## Drosophila melanogaster GlcAT-I – Galactosylgalactosylxylosylprotein 3-beta-glucuronosyltransferase I

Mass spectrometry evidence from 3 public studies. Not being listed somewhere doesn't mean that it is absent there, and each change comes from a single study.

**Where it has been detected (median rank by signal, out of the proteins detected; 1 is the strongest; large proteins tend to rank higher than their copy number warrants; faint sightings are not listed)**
* S2R+ cells  #1500 of 4200 (1 study)
* prepupa  #2900 of 6900 (1 study)

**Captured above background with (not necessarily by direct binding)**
* Golgi Mgat2-TurboID vs cytosolic V5-TurboID labeling, in NeutrAvidin pull-downs of biotinylated proteins from fat body of Drosophila melanogaster larvae 6 h after wing imaginal disc ablation: quantified only in Golgi Mgat2-TurboID (n=3)
* ER BirA*G3-ER vs cytosolic V5-TurboID labeling, in NeutrAvidin pull-downs of biotinylated proteins from fat body of Drosophila melanogaster larvae 6 h after wing imaginal disc ablation: quantified only in ER BirA*G3 (n=3)
* Golgi Mgat2-TurboID vs lacZ without TurboID, in NeutrAvidin pull-downs of biotinylated proteins from fat body of Drosophila melanogaster larvae 6 h after wing imaginal disc ablation: quantified only in Golgi Mgat2-TurboID (n=3)
* Golgi Mgat2-TurboID vs cytosolic V5-TurboID labeling, in NeutrAvidin pull-downs of biotinylated proteins from fat body of Drosophila melanogaster larvae 0 h after wing imaginal disc ablation: quantified only in Golgi Mgat2-TurboID (n=3); this study has 4 more such comparisons